Atp1a3 – Sodium/potassium-transporting ATPase subunit alpha-3, Mus musculus

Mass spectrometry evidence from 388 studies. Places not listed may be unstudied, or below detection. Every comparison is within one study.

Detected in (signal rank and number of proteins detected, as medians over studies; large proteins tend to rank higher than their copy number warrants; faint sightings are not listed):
  medial prefrontal cortex — rank 2 of 2400 (1 study)
  thalamus — rank 3 of 5200 (2 studies)
  ventral tegmental area — rank 4 of 3200 (1 study)
  medial forebrain bundle — rank 3 of 1500 (1 study)
  ventral mesencephalon — rank 3 of 1500 (1 study)
  cortex — rank 4 of 2500 (5 studies, 1 to 69)
  olfactory bulb — rank 6 of 3600 (3 studies, 4 to 98)
  dentate gyrus — rank 7 of 4700 (1 study)
  caudate putamen — rank 4 of 1500 (1 study)
  cultured hippocampal neurons — rank 7 of 4400 (1 study)
  brainstem — rank 8 of 5000 (2 studies, 6 to 9)
  prefrontal cortex — rank 8 of 5600 (4 studies, 2 to 13)
  motor cortex — rank 5 of 2100 (1 study)
  Purkinje cells — rank 6 of 2600 (1 study)
  hippocampus — rank 8 of 4000 (48 studies, middle half 4 to 13)
  striatum — rank 9 of 4700 (11 studies, middle half 4 to 16)
  corpus callosum — rank 15 of 5100 (2 studies, 10 to 20)
  brain — rank 14 of 4300 (45 studies, middle half 4 to 38)
  hypothalamus — rank 13 of 3600 (8 studies, middle half 7 to 130)
  cerebral cortex — rank 14 of 4400 (16 studies, middle half 4 to 27)
  cortico-hippocampal neurons — rank 15 of 3800 (1 study)
  nucleus accumbens — rank 10 of 1700 (4 studies, 3 to 66)
  cone photoreceptors — rank 10 of 1100 (1 study)
  retina — rank 16 of 3000 (16 studies, middle half 9 to 26)
  mixed forebrain culture — rank 19 of 3300 (1 study)
  primary neurons — rank 25 of 5000 (2 studies, 20 to 30)
  spinal cord — rank 22 of 3300 (6 studies, 5 to 120)
  cerebellum — rank 26 of 3400 (13 studies, middle half 19 to 33)
  hippocampal neurons — rank 40 of 7300 (2 studies, 9 to 70)
  frontal cortex — rank 31 of 4200 (3 studies, 4 to 44)
  hippocampal CA pyramidal cell layer — rank 30 of 3800 (1 study)
  neural retina — rank 40 of 6200 (2 studies, 13 to 68)
  circle of Willis — rank 38 of 4000 (1 study)
  dentate gyrus granule cell layer — rank 43 of 3700 (1 study)
  rod photoreceptors — rank 31 of 1100 (1 study)
  cortical neurons — rank 77 of 4900 (9 studies, middle half 37 to 100)
  hippocampal slice culture — rank 49 of 1800 (1 study)
  cortical neurons (Mus musculus with West Nile virus) — rank 90 of 4800 (1 study)
  suprachiasmatic nucleus — rank 55 of 1500 (1 study)
  forebrain — rank 110 of 4700 (2 studies, 8 to 200)
  midbrain — rank 120 of 5100 (1 study)
  dorsal root ganglion — rank 170 of 7900 (3 studies, 70 to 700)
  kidney tubules — rank 180 of 6600 (1 study)
  cerebral microvessels — rank 120 of 2300 (1 study)
  spinal cord macrophages — rank 310 of 8400 (1 study)
  cortical cultures — rank 270 of 4200 (1 study)
  forebrain excitatory neurons — rank 290 of 4700 (1 study)
  sciatic nerve — rank 360 of 6400 (5 studies, 130 to 450)
  IMG microglial cells — rank 440 of 7700 (2 studies, 320 to 560)
  superior mesenteric artery — rank 250 of 2400 (1 study)
  cortical cultures (Mus musculus with Human alphaherpesvirus 1) — rank 350 of 4100 (1 study)
  N9 microglia — rank 520 of 6300 (1 study)
  colon (Mus musculus with Citrobacter rodentium) — rank 450 of 4700 (1 study)
  inhibitory forebrain neurons — rank 410 of 3800 (1 study)
  cardiomyocytes — rank 380 of 3200 (2 studies, 240 to 520)
  brain endothelial cells — rank 410 of 3700 (6 studies, 240 to 1100)
  brown adipose tissue — rank 500 of 4700 (5 studies, 140 to 5300)
  lung neutrophils — rank 490 of 4200 (1 study)
  gonadal white adipocytes — rank 700 of 7600 (1 study)
  tendon — rank 410 of 2300 (1 study)
  cerebrospinal fluid — rank 350 of 1500 (2 studies, 29 to 660)
  RAW264.7 cells — rank 650 of 5100 (4 studies, 360 to 1900)
  cecal submucosal edema — rank 510 of 2100 (1 study)
  bone marrow inflammatory monocytes — rank 940 of 6700 (1 study)
  BMA3.1A7 cells — rank 900 of 5500 (1 study)
  microglia — rank 1000 of 5600 (10 studies, middle half 820 to 1100)
  quadriceps muscle — rank 750 of 3100 (1 study)
  hematopoietic progenitor cells — rank 1100 of 6600 (1 study)
  embryo head — rank 1200 of 7400 (1 study)
  bone marrow monocytes — rank 930 of 4100 (1 study)
  embryonic cerebral cortex — rank 1200 of 6200 (2 studies, 900 to 1500)
  neocortex — rank 1100 of 5100 (1 study)
  AML cells — rank 1200 of 5600 (1 study)
  bone marrow-derived macrophages — rank 1200 of 5100 (11 studies, middle half 660 to 1600)
  reticulocytes — rank 800 of 2000 (1 study)
  bone marrow neutrophils — rank 1100 of 4000 (3 studies, 800 to 2300)
  intestine — rank 1600 of 8000 (1 study)
  intestinal villus — rank 610 of 1000 (1 study)
  peritoneal macrophages — rank 1700 of 6800 (1 study)
  tenocytes — rank 1700 of 6200 (1 study)
  blood basophils — rank 1300 of 3700 (1 study)
  BV-2 cells — rank 1700 of 6200 (3 studies, 1600 to 4000)
  cortical GFP-negative cells — rank 1400 of 3900 (2 studies, 1300 to 1400)
  J774A.1 cells — rank 1700 of 5900 (1 study)
  hippocampal graft (Homo sapiens with Mus musculus) — rank 2000 of 7600 (1 study)
  peritoneal exudate cells — rank 1600 of 4700 (1 study)
  bone marrow — rank 1800 of 5800 (2 studies, 910 to 2700)
  preosteoclasts — rank 1800 of 5600 (1 study)
  glomerulus — rank 2100 of 7400 (2 studies, 820 to 3400)
  bone marrow-derived macrophages (Mus musculus with Mycobacterium avium) — rank 1200 of 2100 (1 study)
  neuroblastoma tumor — rank 2300 of 8200 (2 studies, 2300 to 2400)
  blood myeloid cells — rank 2000 of 6000 (1 study)
  immortalized macrophages — rank 1800 of 4900 (1 study)
  Hoxb8-FL cells — rank 1300 of 2600 (1 study)
  Ba/F3 cells — rank 1900 of 4900 (1 study)
  Neuro-2a cells — rank 2200 of 6900 (3 studies, 2200 to 3200)
  astrocytes — rank 2300 of 6800 (2 studies, 340 to 4200)
  monocytic MDSCs — rank 1200 of 1900 (1 study)
  muscle — rank 1600 of 3500 (1 study)
  Hoxb8-derived macrophages — rank 1800 of 4300 (1 study)
  immortalized bone marrow-derived macrophages — rank 1800 of 3900 (4 studies, 770 to 2800)
  GT1-7 cells — rank 1900 of 4200 (1 study)
  Hoxb8-derived neutrophils — rank 2000 of 3900 (1 study)
  CGR8 cells — rank 2500 of 6000 (1 study)
  kidney — rank 2800 of 7300 (4 studies, 790 to 4600)
  peritoneal mast cells — rank 2300 of 4700 (1 study)
  cortical astrocytes — rank 2700 of 6500 (1 study)
  pluripotent stem cells — rank 2900 of 7000 (1 study)
  blood progenitor cells — rank 3200 of 8300 (1 study)
  left ventricle — rank 2400 of 3900 (2 studies, 1100 to 3600)
  embryonic stem cells — rank 2800 of 5300 (10 studies, middle half 1500 to 3000)
  ML-1 cells — rank 3200 of 7100 (1 study)
  cultured microglia — rank 3400 of 7000 (1 study)
  thoracic aorta — rank 2700 of 4400 (2 studies, 540 to 4900)
  diaphragm — rank 3200 of 6100 (1 study)
  lung tumor — rank 2900 of 4400 (1 study)
  ovary — rank 3500 of 5900 (1 study)
  gastruloids — rank 3200 of 5000 (1 study)
  testis — rank 4100 of 7500 (2 studies, 720 to 7400)
  stomach — rank 4700 of 7700 (1 study)
  visceral adipose tissue — rank 5700 of 8700 (1 study)
  MIN6 cells — rank 5800 of 8300 (1 study)
  subcutaneous adipose tissue — rank 5900 of 8700 (1 study)

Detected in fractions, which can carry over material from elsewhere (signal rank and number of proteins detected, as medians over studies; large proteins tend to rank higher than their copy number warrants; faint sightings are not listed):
  striatum, synaptosomes — rank 1 of 4300 (2 studies)
  brain, synaptosomes — rank 1 of 1800 (1 study)
  brain, synaptoneurosomes — rank 2 of 4300 (1 study)
  striatum, crude synaptosomes — rank 1 of 830 (1 study)
  striatum, extracellular vesicles — rank 1 of 790 (1 study)
  brain, synaptic vesicles — rank 2 of 3100 (1 study)
  hippocampus, synaptic membranes — rank 2 of 2900 (1 study)
  brain, membranes — rank 2 of 3700 (4 studies, 1 to 200)
  forebrain, integral membranes — rank 2 of 1900 (1 study)
  hippocampus, autophagic vesicles — rank 2 of 1800 (1 study)
  inferior colliculus, synaptosome-enriched P2 fraction — rank 4 of 4700 (1 study)
  cerebral cortex, synaptoneurosomes — rank 5 of 5500 (2 studies, 4 to 6)
  prefrontal cortex, synaptic membranes — rank 4 of 3100 (1 study)
  cerebellum, synaptic membranes — rank 4 of 3000 (1 study)
  striatum, synaptic membranes — rank 4 of 2700 (2 studies, 2 to 6)
  retina, membranes — rank 4 of 2600 (2 studies, 4 to 5)
  cerebral cortex, synaptic membranes — rank 3 of 1100 (1 study)
  synaptosomes — rank 4 of 2300 (2 studies, 3 to 6)
  brain, extracellular vesicles — rank 4 of 1300 (5 studies, 3 to 120)
  cerebral cortex, synaptosomes — rank 8 of 4800 (3 studies, 6 to 19)
  brain and spinal cord, myelin — rank 8 of 4400 (1 study)
  hippocampus, synaptosomes — rank 8 of 3900 (6 studies, 3 to 41)
  brain, amyloid plaques — rank 4 of 610 (1 study)
  hippocampus, P2 membrane fraction — rank 9 of 2900 (1 study)
  hippocampus, FACS-sorted mossy fiber synaptosomes — rank 9 of 2400 (1 study)
  hippocampus, plaque penumbra 2 — rank 4 of 440 (1 study)
  striatum synaptosomes, synaptosomes — rank 10 of 2500 (1 study)
  brain, mitochondria — rank 10 of 2400 (3 studies, 10 to 47)
  spinal cord, insoluble fraction — rank 14 of 3800 (1 study)
  brain, myelin — rank 6 of 640 (5 studies, 4 to 7)
  retina photoreceptor segments, photoreceptor segments — rank 15 of 3000 (1 study)
  hippocampus, senile plaques — rank 5 of 250 (1 study)
  hippocampus, plaque penumbra 1 — rank 6 of 360 (1 study)
  cerebral cortex, cytosol — rank 34 of 8200 (1 study)
  hippocampus, cytosol — rank 41 of 7800 (1 study)
  cerebellar neurons, axons — rank 16 of 1100 (1 study)
  cortical neurons, membranes — rank 23 of 1900 (1 study)
  brain, RNA-bound proteins (XRNAX) — rank 16 of 670 (1 study)
  retina outer nuclear layer, outer nuclear layer — rank 35 of 3200 (1 study)
  cortical neuron neurites, neurites — rank 43 of 4500 (1 study)
  cortical neurons, axons — rank 22 of 1100 (1 study)
  striatum, synaptic mitochondria — rank 21 of 1000 (1 study)
  cortical neuron soma, soma — rank 63 of 5800 (1 study)
  TKE2 cells, extracellular vesicles — rank 33 of 1200 (1 study)
  brain, nucleus — rank 110 of 3100 (1 study)
  brain, mitochondrial-derived vesicles — rank 39 of 330 (1 study)
  sciatic nerve, myelin — rank 90 of 1000 (1 study)
  brain, peptide fraction (molecular weight cut-off filtrate) — rank 82 of 630 (1 study)
  cerebral cortex, synaptic fraction — rank 140 of 1700 (1 study)
  bone marrow, membranes — rank 350 of 8500 (1 study)
  cultured cancer cell lines, extracellular vesicles — rank 150 of 1400 (1 study)
  neocortex, polysomes — rank 210 of 2000 (1 study)
  bone marrow-derived macrophages, phagosomes — rank 230 of 2100 (1 study)
  COPI vesicles — rank 150 of 560 (1 study)
  neocortex, 80S ribosomes — rank 320 of 2200 (1 study)
  M1 myeloid leukemia cells, cell surface — rank 230 of 990 (1 study)
  brain microvessels, microvascular fragments — rank 870 of 9100 (1 study)
  splenic dendritic cells, plasma membrane — rank 350 of 1400 (1 study)
  RAW264.7 cells, phagosomes — rank 540 of 2800 (1 study)
  frontal cortex, synaptosomes — rank 600 of 3000 (1 study)
  forebrain excitatory neurons, nucleus — rank 580 of 2100 (1 study)
  brain, pericentric heterochromatin — rank 810 of 2800 (1 study)
  bone marrow, cytoplasm — rank 1700 of 8000 (1 study)

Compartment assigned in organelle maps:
  plasma membrane — cortical neurons, E14TG2a cells

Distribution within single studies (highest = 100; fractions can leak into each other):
  cerebellum 100, telencephalon 92, kidney 42, skeletal muscle 31, down to spleen 20
  brain 100, liver 7, kidney 6
  microglia 100, cultured microglia 10, BV-2 cells 7
  brain 100, liver 13, kidney 7
  brain 100, bone marrow 1, spleen 1, stomach 1, down to subcutaneous white adipose tissue 1
  dorsal spinal cord 100, dorsal root ganglion 19, paw skin 13, sciatic nerve 12
  fractions of neural stem cells: nucleus 100, whole 61, cytosol 41
  fractions of 4T1 cells: blebbisomes 100, large extracellular vesicles 1, small extracellular vesicles 1

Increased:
  Compound 27 Elovl1 inhibitor (5 days) vs vehicle — cytoplasmic fraction of bone marrow cells from INR leukemic mice co-cultured with bone marrow endothelial cells — 1.5-fold (n=3)
  4 weeks vs 1 week of age — brain of C57BL/6J mice — 2.4-fold (n=9)
  germline Ucp1 knockout vs wild type — brown adipose tissue of adult mice — 1.4-fold (n=8)
  epiblast-like stem cells (72 h) vs 2iL ground state — mouse E14Tg2a embryonic stem cells — quantified only in EpiLSC (n=3)
  2iL to serum/LIF for 3 days vs 2iL — mouse E14Tg2a embryonic stem cells — quantified only in SL day 3 (n=3)
  2iL to serum/LIF for 7 days vs 2iL — mouse E14Tg2a embryonic stem cells — quantified only in SL day 7 (n=3)
  medium from Atg7 knockout adipocytes vs medium from wild type adipocytes, both on high-fat diet — medium conditioned for 24 h by gonadal white adipose tissue adipocytes from high-fat-diet-fed mice — 2.9-fold (n=4)
  day 4 neutrophils vs day 0 progenitors, control cells — neutrophils differentiated from mouse Hoxb8 cells for 4 days vs mouse Hoxb8 cell-derived progenitors, before differentiation — 4.9-fold (n=3)
  4 weeks vs 1 week of age — kidney of C57BL/6J mice — 4-fold (n=10)
  MARCH1 overexpression vs control vector — cell-surface proteins captured from mouse M1 myeloid leukemia cells — quantified only in MARCH1 (n=5)
  Tmed6 knockdown vs control — mouse MIN6 pancreatic beta-cells — 2.4-fold (n=4)
  E15.5 vs E14 — neocortex lysate of CD-1 mice — 2-fold (n=3)
  P0 vs E17 — neocortex lysate of CD-1 mice — 2.6-fold (n=3)
  E17 vs E15.5 — polysome fraction from neocortex of CD-1 mice — 1.7-fold (n=3)

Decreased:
  GATA-2 -77 enhancer mutant vs wild type — FACS-sorted blood progenitor cells from mice — 1.5-fold (n=3)
  diet-induced obesity (high-fat diet) vs normal chow control — brown adipose tissue of adult male C57BL/6J mice — 1.7-fold (n=6)
  96 h vs 0 h — mouse embryonic stem cell-derived gastruloids — quantified only in 0 h (n=3)
  120 h vs 0 h — mouse embryonic stem cell-derived gastruloids — quantified only in 0 h (n=3)
  LPS (6 h) vs untreated — immortalized mouse macrophages (wild type) — 2-fold (n=3)
  LPS (24 h) vs untreated — immortalized mouse macrophages (wild type) — 2.5-fold (n=3)
  AML1-ETO-driven vs MLL-AF9-driven leukemia — leukemia stem cell-enriched GFP+Kit+ bone marrow cells from mice transplanted with LSK cells transduced with an oncogene — 5.2-fold (n=4)
  32 °C vs 37 °C, both in 350 mOsm/l medium — quiescent primary lung fibroblasts from mice, grown to confluence in culture — 1.4-fold (n=2)
  smooth muscle-specific LRP1 knockout vs wild type — superior mesenteric artery of 14-week-old mice — 1.5-fold (n=4)

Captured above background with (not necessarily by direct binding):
  astrocyte TurboID endfoot pull-down vs tdTomato control pull-down, both PBS-injected — streptavidin pull-downs of biotinylated proteins from isolated cortical blood vessels of adult mice with astrocyte-specific AAV expression — 3.4-fold (n=3)
  astrocyte TurboID endfoot pull-down vs tdTomato control pull-down, both LPS-injected — streptavidin pull-downs of biotinylated proteins from isolated cortical blood vessels of adult mice with astrocyte-specific AAV expression — 4.2-fold (n=3)
  anti-gephyrin antibody 3B11 pull-down vs control IgG pull-down — pull-downs with anti-gephyrin or control binders from cortex and hippocampus lysates of adult C57BL/6J mice vs pull-downs with control IgG from cortex and hippocampus lysates of adult C57BL/6J mice — 5-fold (n=3, technical repeats)
  anti-14-3-3θ pull-down vs rabbit IgG pull-down in Cre control mice — anti-14-3-3θ pull-downs from cortex of 3-month-old mice vs rabbit IgG control pull-downs from cortex of 3-month-old mice — 2.5-fold (n=12)
  alpha-adducin pull-down vs control IgG — co-immunoprecipitates from cultured mouse hippocampal neurons (DIV 20) — quantified only in adducin bait (n=2)
  anti-GluA1 pull-down in wild type vs anti-GluA1 pull-down in Gria1 knockout — anti-GluA1 pull-downs from hippocampal crude synaptosomes of mice — 33-fold (n=3)
  PSD95-FLAG pull-down vs no-FLAG control — anti-FLAG pull-downs from hippocampus of P150 mice — quantified only in P150 hippocampus WT (n=3)

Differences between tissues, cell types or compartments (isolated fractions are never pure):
  CD11b-high vs CD11b-low precursors, both from control mice — Mus musculus bone marrow monocytes — 1.7-fold higher (n=4)
  MDVs vs parental mitochondria, PINK1 wild-type — Mus musculus brain — 2.9-fold lower (n=3)
  MDVs vs parental mitochondria, PINK1 knockout — Mus musculus brain — 3-fold lower (n=3)
  pericentric heterochromatin vs whole nuclei, brain — Mus musculus brain — 17-fold lower (n=3)
  isolated brain endothelial cells vs full brain tissue — Mus musculus — 22-fold lower (n=4)
  dorsal spinal cord vs dorsal root ganglia — Mus musculus — 5.2-fold higher (n=6)
  kidney vs brain — Mus musculus — 17-fold lower (n=2)
  kidney vs brain — Mus musculus — 14-fold lower (n=2)
  liver vs brain — Mus musculus — 15-fold lower (n=2)
  liver vs brain — Mus musculus — 7.6-fold lower (n=2)
  nucleus vs cytosol — mouse neural stem cells — 2-fold higher (n=4)
  pDC vs cDC1 — Mus musculus — quantified only in pDC (n=4)
  pDC vs cDC2 — Mus musculus — 4.2-fold higher (n=4)
  outer nuclear layer vs photoreceptor segments, in control mice — Mus musculus — 2.5-fold lower (n=6)